CHLRE_02g095128v5 (Uncharacterized protein), Chlamydomonas reinhardtii

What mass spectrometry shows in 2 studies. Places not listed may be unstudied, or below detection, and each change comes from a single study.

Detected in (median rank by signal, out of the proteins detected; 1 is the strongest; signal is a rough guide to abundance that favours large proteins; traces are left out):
- cultured cells: #7000 of 11000 (1 study)

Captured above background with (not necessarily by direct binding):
- anti-HA pull-downs from Chlamydomonas reinhardtii cells | HA-tagged uL5 pull-down (chloramphenicol) vs untagged control pull-down | quantified only in uL5 chloramphenicol (n=3)
- anti-HA pull-downs from Chlamydomonas reinhardtii cells | HA-tagged uS3 pull-down (chloramphenicol) vs wild-type untagged control pull-down | quantified only in uS3 chloramphenicol (n=3)